**SWI/SNF related, matrix associated, actin dependent regulator of chromatin, subfamily e, member 1 (SMARCE1), Equus caballus**

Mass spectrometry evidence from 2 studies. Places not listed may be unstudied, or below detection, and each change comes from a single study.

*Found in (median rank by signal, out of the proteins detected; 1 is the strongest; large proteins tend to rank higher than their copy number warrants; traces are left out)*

- superficial digital flexor tendon	rank 2100 of 4600 (1 study)
- common digital extensor tendon	rank 2200 of 3800 (1 study)
- deep digital flexor tendon	rank 2300 of 3900 (1 study)
- myofibroblasts	rank 2100 of 3200 (1 study)